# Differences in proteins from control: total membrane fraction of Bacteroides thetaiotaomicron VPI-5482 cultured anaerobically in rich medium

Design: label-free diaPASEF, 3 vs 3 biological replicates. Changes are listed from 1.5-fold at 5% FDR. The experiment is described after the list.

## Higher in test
gene,protein id,name,factor,consistent replicates,q
BT_0865,Q8A9F0,Putative chitobiase,26-fold,3/3,0.001
BT_0866,Q8A9E9,SusD homolog,25-fold,3/3,0.002
BT_0867,Q8A9E8,SusC homolog,24-fold,3/3,0.002
BT_p548221,Q8ABX7,Uncharacterized protein,9-fold,3/3,0.001
BT_0779,Q8A9N6,PepSY domain-containing protein,6.2-fold,3/3,0.009
BT_1142,Q8A8M5,Concanavalin A-like lectin/glucanase,5.3-fold,3/3,0.005
BT_0491,Q8AAH4,DUF2149 domain-containing protein,3.4-fold,3/3,0.05
BT_0318,Q8AAZ4,SusD homolog,3.4-fold,3/3,0.04
BT_2784,Q8A420,Uncharacterized protein,3.3-fold,3/3,0.04
BT_0317,Q8AAZ5,SusC homolog,3.3-fold,3/3,0.03
kdpB,Q8A520,Potassium-transporting ATPase ATP-binding subunit,3.1-fold,2/2,0.007
BT_0325,Q8AAY7,Pyruvate ferredoxin oxidoreductase,2.9-fold,2/2,0.02
BT_1567,Q8A7F7,Probable queuosine precursor transporter,2.7-fold,3/3,0.005
BT_3259,Q8A2P6,DUF3836 domain-containing protein,2.5-fold,3/3,0.04
BT_0586,Q8AA79,Uncharacterized protein,2.5-fold,3/3,0.009
BT_2086,Q8A600,Choloylglycine hydrolase,2.5-fold,2/2,0.02
BT_3222,Q8A2T3,DUF4848 domain-containing protein,2.4-fold,3/3,0.004
BT_0565,Q8AAA0,Putative heat shock protein,2.4-fold,3/3,0.01
BT_2356,Q8A586,"Transcriptional regulator, AraC family",2.3-fold,3/3,0.009
BT_1294,Q8A880,"Glycogen [starch] synthase, glycosyltransferase",2.3-fold,3/3,0.002
BT_0315,Q8AAZ7,Vitellogenin II,2.2-fold,3/3,0.003
BT_1196,Q8A8H1,Pyruvate carboxylase subunit B,2.2-fold,3/3,0.002
BT_4405,Q89ZH2,SusD homolog,2.1-fold,3/3,0.03
BT_4463,Q89ZB4,Phosphatidate cytidylyltransferase,2.1-fold,3/3,0.02
BT_4151,Q8A070,Beta-glucuronidase,2.1-fold,3/3,0.04
BT_3104,Q8A351,Glug domain-containing protein,2.1-fold,3/3,0.02
BT_1078,Q8A8T9,UPF0301 protein BT_1078,2.1-fold,3/3,0.05
greA,Q8A4N4,Transcription elongation factor GreA,2-fold,3/3,0.04
BT_3473,Q8A233,DUF4973 domain-containing protein,2-fold,3/3,0.04
BT_0172,Q8ABD8,Type IV secretion protein Rhs,2-fold,3/3,0.002
BT_3986,Q8A0N5,Putative patatin-like protein,2-fold,3/3,0.03
BT_0390,Q8AAS4,Putative O-antigen export protein,1.9-fold,3/3,0.04
BT_1784,Q8A6U2,Uncharacterized protein,1.9-fold,3/3,0.03
BT_1973,Q8A6B2,Glutamate dehydrogenase,1.9-fold,3/3,0.02
BT_3105,Q8A350,BACON domain-containing protein,1.9-fold,3/3,0.03
BT_1450,Q8A7S4,Propionyl-CoA carboxylase beta chain,1.9-fold,3/3,0.03
BT_2503,Q8A4U4,DUF4476 domain-containing protein,1.8-fold,3/3,0.01
BT_3096,Q8A359,Alpha-L-arabinofuranosidase A,1.8-fold,3/3,0.03
BT_3651,Q8A1L0,DUF3137 domain-containing protein,1.8-fold,3/3,0.04
BT_0176,Q8ABD4,DUF4375 domain-containing protein,1.8-fold,2/2,0.04
BT_1312,Q8A862,Serine protease,1.7-fold,3/3,0.04
BT_3748,Q8A1B8,RNA polymerase ECF-type sigma factor,1.7-fold,3/3,0.02
BT_0383,Q8AAT1,Putative UDP-N-acetylglucosamine 2-epimerase,1.7-fold,3/3,0.04
BT_0436,Q8A1Q3,Arabinose-proton symporter,1.7-fold,3/3,0.04
BT_4262,Q89ZV9,Peptidyl-dipeptidase,1.7-fold,3/3,0.008
BT_p548218,Q8ABY0,DUF4493 domain-containing protein,1.7-fold,3/3,0.01
BT_1563,Q8A7G1,Metal-dependent phosphohydrolase,1.7-fold,3/3,0.04
BT_2170,Q8A5R8,Lipoprotein,1.7-fold,3/3,0.007
BT_0300,Q8AB12,Cation efflux system (AcrB/AcrD/AcrF family),1.7-fold,3/3,0.03
BT_2041,Q8A645,Bacterial Ig-like domain (Group 2),1.7-fold,3/3,0.005
BT_3889,Q8A0Y2,Subtilisin-like serine protease,1.7-fold,3/3,0.03
BT_4368,Q89ZK9,Uncharacterized protein,1.7-fold,3/3,0.04
BT_3223,Q8A2T2,Outer membrane protein beta-barrel domain-containing protein,1.7-fold,3/3,0.01
dut,Q8A245,Deoxyuridine 5'-triphosphate nucleotidohydrolase,1.7-fold,3/3,0.03
BT_3437,Q8A269,MACPF domain-containing protein,1.7-fold,3/3,0.03
BT_2146,Q8A5U2,4-alpha-glucanotransferase,1.7-fold,3/3,0.03
BT_4348,Q89ZM9,Uncharacterized protein,1.7-fold,2/2,0.03
BT_3859,Q8A112,GxGYxY sequence motif-containing protein,1.7-fold,3/3,0.05
BT_1383,Q8A7Z1,"Oxidoreductase, aldo/keto reductase",1.7-fold,3/3,0.04
BT_2172,Q8A5R6,SusC homolog,1.6-fold,3/3,0.007
BT_4240,Q89ZY1,APH domain-containing protein,1.6-fold,3/3,0.04
BT_4464,Q89ZB3,CDP-diacylglycerol--glycerol-3-phosphate 3-phosphatidyltransferase-related protein,1.6-fold,3/3,0.03
grpE,Q8A8C4,Protein GrpE,1.6-fold,3/3,0.01
BT_3724,Q8A1E2,Cationic outer membrane protein,1.6-fold,3/3,0.01
BT_p548213,Q8ABY5,Transmembrane protein,1.6-fold,3/3,0.03
BT_2741,Q8A462,Sigma-54 modulation protein,1.6-fold,3/3,0.01
BT_0392,Q8AAS2,Lipopolysaccharide biosynthesis RfbU-related protein,1.6-fold,3/3,0.03
BT_4005,Q8A0L6,NigD-like C-terminal domain-containing protein,1.6-fold,3/3,0.01
BT_0461,Q8AAK3,Beta-galactosidase,1.6-fold,3/3,0.03
nuoA,Q8A0F4,NADH-quinone oxidoreductase subunit A,1.6-fold,3/3,0.007
BT_0434,Q8AAN0,Pyridine nucleotide-disulphide oxidoreductase-like protein,1.6-fold,3/3,0.05
BT_0399,Q8AAR5,Tyrosine-protein kinase ptk involved in exopolysaccharide biosynthesis,1.6-fold,3/3,0.01
BT_3907,Q8A0W4,N-6 Adenine-specific DNA methylase,1.6-fold,3/3,0.04
BT_3862,Q8A109,Endo-alpha-mannosidase,1.5-fold,3/3,0.03
BT_p548220,Q8ABX8,Peptide chain release factor 2,1.5-fold,3/3,0.03
nuoB,Q8A0F5,NADH-quinone oxidoreductase subunit B,1.5-fold,3/3,0.007
BT_3304,Q8A2K1,Possible protein-tyrosine-phosphatase,1.5-fold,3/3,0.04
BT_3993,Q8A0M8,RNA polymerase ECF-type sigma factor,1.5-fold,3/3,0.01
BT_0316,Q8AAZ6,Putative hemin receptor,1.5-fold,3/3,0.004

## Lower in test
gene,accession,description,factor,consistent replicates,q
BT_4306,Q89ZS0,DUF4270 domain-containing protein,96-fold,3/3,0.001
BT_1927,Q8A6F7,Uncharacterized protein,19-fold,3/3,0.002
BT_1939,Q8A6E5,Putative outer membrane receptor,9.8-fold,3/3,0.001
BT_1938,Q8A6E6,Putative lipoprotein,7.8-fold,3/3,0.002
BT_1937,Q8A6E7,DUF6850 domain-containing protein,5.9-fold,3/3,0.005
BT_1936,Q8A6E8,FOG: HEAT repeat,4.9-fold,3/3,0.0005
BT_1935,Q8A6E9,HEAT repeat domain-containing protein,4.5-fold,3/3,0.003
BT_3603,Q8A1Q6,SusD homolog,4.4-fold,3/3,0.001
BT_0610,Q8AA55,"Lipopolysaccharide biosynthesis protein, putative glycosyltransferase",4-fold,3/3,0.002
BT_1934,Q8A6F0,Cyclin-like protein,3.9-fold,3/3,0.02
BT_1750,Q8A6X5,Glycine betaine/L-proline transport system permease,3.9-fold,2/2,0.04
BT_0609,Q8AA56,Glycoside transferase family 4,3.9-fold,3/3,0.002
BT_0943,Q8A974,Penicillin-binding protein 2B (PBP-2B),3.8-fold,3/3,0.003
BT_3604,Q8A1Q5,SusC homolog,3.8-fold,3/3,0.002
BT_0603,Q8AA62,PS_pyruv_trans domain-containing protein,3.7-fold,3/3,0.001
BT_4453,Q89ZC4,"6-carboxy-5,6,7,8-tetrahydropterin synthase",3.7-fold,3/3,0.001
BT_0608,Q8AA57,Glycoside transferase family 4,3.7-fold,3/3,0.001
BT_3949,Q8A0S2,DUF4827 domain-containing protein,3.7-fold,3/3,0.0002
BT_0944,Q8A973,Uncharacterized protein,3.6-fold,2/2,0.04
BT_0604,Q8AA61,Putative coenzyme F420-reducing hydrogenase,3.5-fold,3/3,0.002
BT_0601,Q8AA64,UDP-N-acetylglucosamine 2-epimerase,3.5-fold,3/3,0.001
BT_0602,Q8AA63,UDP-N-acetyl-D-mannosaminuronic acid dehydrogenase,3.5-fold,3/3,0.004
BT_0549,Q8AAB6,Putative thioredoxin,3.3-fold,3/3,0.02
BT_3602,Q8A1Q7,DUF5018 domain-containing protein,3.3-fold,3/3,0.003
BT_3298,Q8A2K7,IPT/TIG domain-containing protein,3.2-fold,2/2,0.005
BT_2658,Q8A4E1,Fimbrillin_C domain-containing protein,3.1-fold,3/3,0.03
BT_0611,Q8AA54,Glycosyltransferase,3.1-fold,3/3,0.004
BT_4326,Q89ZQ0,ABC transporter ATP-binding protein,3.1-fold,3/3,0.001
BT_0525,Q8AAE0,Outer membrane protein,3-fold,3/3,0.04
BT_4327,Q89ZP9,DUF4836 family protein,3-fold,3/3,0.0002
BT_0596,Q8AA69,Putative transcriptional regulator,2.9-fold,3/3,0.006
BT_2032,Q8A654,SusC homolog,2.9-fold,3/3,0.008
BT_2260,Q8A5H9,Outer membrane protein Omp121,2.7-fold,3/3,0.003
BT_0600,Q8AA65,Nucleotide sugar epimerase,2.7-fold,3/3,0.002
BT_1573,Q8A7F1,Porin-like protein,2.7-fold,3/3,0.002
BT_2033,Q8A653,SusD homolog,2.6-fold,3/3,0.006
BT_0614,Q8AA51,Putative tyrosine-protein kinase in cps region,2.6-fold,3/3,0.002
BT_0599,Q8AA66,UDP-glucose 6-dehydrogenase,2.5-fold,3/3,0.002
BT_0605,Q8AA60,Putative polysaccharide export protein,2.5-fold,2/2,0.009
BT_0613,Q8AAR6,Putative membrane protein involved in polysaccharide export,2.5-fold,3/3,0.007
BT_0612,Q8AA53,Putative aminotransferase,2.4-fold,3/3,0.02
guaB,Q8A126,Inosine-5'-monophosphate dehydrogenase,2.4-fold,3/3,0.004
BT_2259,Q8A5I0,Putative lipoprotein,2.4-fold,3/3,0.009
BT_4325,Q89ZQ1,"Putative efflux ABC transporter, permease protein",2.3-fold,3/3,0.001
BT_3569,Q8A1T9,SusC homolog,2.3-fold,3/3,0.003
BT_3594,Q8A1R5,Fibronectin type-III domain-containing protein,2.3-fold,3/3,0.007
BT_4324,Q89ZQ2,Plug domain-containing protein,2.3-fold,3/3,0.004
BT_3568,Q8A1U0,SusD homolog,2.2-fold,3/3,0.003
panD,Q89ZR7,Aspartate 1-decarboxylase,2.2-fold,3/3,0.02
BT_0805,Q8A9L0,Putative membrane protein,2.1-fold,3/3,0.01
BT_3566,Q8A1U2,Glycoamylase-like domain-containing protein,2.1-fold,3/3,0.01
BT_3297,Q8A2K8,SusC homolog,2.1-fold,3/3,0.05
BT_2438,Q8A509,OMP_b-brl domain-containing protein,2-fold,3/3,0.05
BT_0598,Q8AA67,Putative nucleoside-diphosphate sugar epimerases/dehydrase,2-fold,3/3,0.004
BT_0777,Q8A9N8,Putative transmembrane protein,2-fold,3/3,0.04
BT_3239,Q8A2R6,SusC homolog,2-fold,3/3,0.002
BT_1451,Q8A7S3,DUF3575 domain-containing protein,1.9-fold,3/3,0.03
BT_2758,Q8A445,Phosphate-selective porin O and P,1.9-fold,3/3,0.01
BT_3238,Q8A2R7,SusD homolog,1.9-fold,3/3,0.005
BT_1452,Q8A7S2,Putative outer membrane protein,1.9-fold,3/3,0.007
BT_1413,Q8A7W1,Putative transcription regulator,1.9-fold,3/3,0.04
BT_0884,Q8A9D1,Outer membrane efflux protein oprM,1.9-fold,3/3,0.03
BT_1751,Q8A6X4,Glycine betaine transport ATP-binding protein,1.9-fold,3/3,0.03
BT_2573,Q8A4M6,Glutamate/gamma-aminobutyrate anti-porter,1.9-fold,3/3,0.009
BT_1919,Q8A6G5,UPF0324 membrane protein BT_1919,1.9-fold,3/3,0.005
BT_0885,Q8A9D0,Putative cation efflux pump,1.8-fold,3/3,0.02
BT_1908,Q8A6H6,DUF3829 domain-containing protein,1.8-fold,3/3,0.01
BT_0957,Q8A960,Putative transport-related membrane protein,1.8-fold,3/3,0.04
BT_3235,Q8A2S0,BACON domain-containing protein,1.8-fold,3/3,0.007
BT_3237,Q8A2R8,Substrate import-associated zinc metallohydrolase lipoprotein,1.8-fold,3/3,0.01
BT_1059,Q8A8V8,UDP-glucuronate decarboxylase,1.8-fold,3/3,0.009
rpmH,Q8A1F6,Large ribosomal subunit protein bL34,1.7-fold,3/3,0.02
BT_0633,Q8AA32,Putative Na+/H+ exchange protein,1.7-fold,3/3,0.01
BT_3236,Q8A2R9,DUF4302 domain-containing protein,1.7-fold,3/3,0.01
BT_0521,Q8AAE4,Putative acetyl transferase,1.7-fold,3/3,0.02
BT_1164,Q8A8K3,Putative transmembrane protein,1.7-fold,3/3,0.03
BT_0886,Q8A9C9,Putative cation efflux pump,1.7-fold,3/3,0.04
BT_4504,Q89Z73,UPF0056 inner membrane protein,1.7-fold,3/3,0.05
BT_1749,Q8A6X6,Glycine betaine-binding protein,1.7-fold,3/3,0.03
BT_p548201,Q8ABZ7,Uncharacterized protein,1.7-fold,3/3,0.009
BT_0685,Q8A9Y0,Putative Na+/H+ exchanger,1.7-fold,3/3,0.01
BT_2267,Q8A5H2,Integrase protein,1.6-fold,3/3,0.05
BT_4310,Q89ZR6,NADPH-dependent glutamate synthase small chain,1.6-fold,3/3,0.03
lepA,Q8AA33,Elongation factor 4,1.6-fold,3/3,0.02
spt,Q8A9E5,Serine palmitoyltransferase,1.6-fold,3/3,0.03
BT_2372,Q8A570,Transcriptional regulator,1.6-fold,3/3,0.04
BT_2811,Q8A3Z3,Alkyl hydroperoxide reductase subunit F,1.6-fold,3/3,0.04
asnA,Q8A5V7,Aspartate--ammonia ligase,1.6-fold,3/3,0.005
BT_2083,Q8A603,Lipocalin-like domain-containing protein,1.6-fold,3/3,0.04
BT_4754,Q89YH8,Cytosine-specific methyltransferase,1.6-fold,3/3,0.009
BT_2570,Q8A4M9,Glutamate decarboxylase,1.6-fold,3/3,0.05
BT_4452,Q89ZC5,DUF454 domain-containing protein,1.6-fold,3/3,0.04
speA,Q8A2B1,Biosynthetic arginine decarboxylase,1.6-fold,3/3,0.02
BT_0761,Q8A9Q4,DUF3352 domain-containing protein,1.6-fold,3/3,0.03
metK,Q8A2T6,S-adenosylmethionine synthase,1.6-fold,3/3,0.04
BT_1219,Q8A8E8,Putative peroxidase family protein,1.6-fold,3/3,0.05
BT_1797,Q8A6S9,Putative transcriptional regulator,1.6-fold,3/3,0.05
nadA,Q8A2Z1,Quinolinate synthase A,1.5-fold,3/3,0.03
BT_1644,Q8A781,Putative CPS biosynthesis glycosyltransferase,1.5-fold,3/3,0.03
BT_0736,Q8A9S9,Uncharacterized transporter BT_0736,1.5-fold,3/3,0.02
BT_0998,Q8A919,Two-component system sensor histidine kinase,1.5-fold,3/3,0.05
BT_1425,Q8A7U9,DUF541 domain-containing protein,1.5-fold,3/3,0.01
BT_3742,Q8A1C4,DUF5018 domain-containing protein,1.5-fold,3/3,0.03
BT_0542,Q8AAC3,"tRNA/rRNA methyltransferase, SpoU-like protein",1.5-fold,3/3,0.02
BT_3149,Q8A306,Immunity protein 17,1.5-fold,3/3,0.04
BT_2526,Q8A4S1,Transmembrane protein,1.5-fold,3/3,0.02
gmk,Q8A677,Guanylate kinase,1.5-fold,3/3,0.03
BT_1185,Q8A8I2,OmpA-related protein,1.5-fold,3/3,0.01
BT_2390,Q8A552,Putative TonB-dependent transmembrane receptor,1.5-fold,3/3,0.04

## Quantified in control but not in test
gene,protein id,protein name,replicates detected
BT_1926,Q8A6F8,OmpA/MotB domain protein,3/3
BT_0990,Q8A927,Two-component system response regulator,3/3
BT_1921,Q8A6G3,Putative cell wall biosynthesis related protein,3/3
BT_0185,Q8ABC5,Stress responsive A/B barrel domain-like protein,3/3
BT_2659,Q8A4E0,DUF3868 domain-containing protein,3/3
BT_0744,Q8A9S1,2-amino-4-hydroxy-6-hydroxymethyldihydropteridine pyrophosphokinase,3/3
BT_2657,Q8A4E2,Putative lipoprotein,3/3
BT_0746,Q8A9R9,Putative zinc protease,3/3
BT_2444,Q8A503,DUF4988 domain-containing protein,3/3
BT_3613,Q8A1P6,LacI family transcriptional regulator,3/3
BT_1543,Q8A7I1,Putative ABC transporter ATP-binding protein,3/3
BT_0336,Q8AAX6,VWA domain protein interacting with AAA ATPase,3/3
BT_2656,Q8A4E3,"ATPase, F complex, subunit A",3/3
BT_1793,Q8A6C2,Core-binding (CB) domain-containing protein,3/3
BT_2801,Q8A403,Inositol-1-monophosphatase,3/3
pstB,Q8A853,Phosphate import ATP-binding protein PstB,3/3
BT_0085,Q8ABM5,Conserved protein found in conjugate transposon,3/3
BT_2655,Q8A4E4,DUF4906 domain-containing protein,3/3
BT_2974,Q8A3I0,Uncharacterized protein,3/3
BT_3605,Q8A1Q4,N-acylglucosamine 2-epimerase,3/3

The comparison: bamH deletion vs wild type. In Bacteroidota the β-barrel assembly machinery (BAM), which folds and inserts outer membrane β-barrel proteins, carries an extracellular dome built from surface-exposed lipoproteins that is absent in Proteobacteria. BamH is one of these dome lipoproteins. Its deletion leaves the BamA–BamD–BamG core intact but strips the other lipoproteins from the complex. Total membrane fractions from the deletion strain and the parental wild type, both grown anaerobically in rich medium, were compared.

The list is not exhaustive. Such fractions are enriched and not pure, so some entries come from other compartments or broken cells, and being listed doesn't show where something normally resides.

The largest single loss is BT_4306 (about 96-fold). A broad loss is seen at the BT_1926–BT_1939 locus, which includes the S-layer lipoprotein BT_1927 and its putative outer membrane anchor BT_1926 (not detected in the mutant). A SusC/SusD pair (BT_3603–BT_3604) and other outer membrane proteins also fall. Capsular polysaccharide biosynthesis enzymes (BT_0601–BT_0612) also fall, and the polysaccharide utilisation locus BT_0865–BT_0867 rises about 25-fold. Capsule and some Sus loci in Bacteroides switch by phase variation, so part of these shifts may reflect changes in the population rather than a direct effect of the deletion, which was compared against a single parental strain.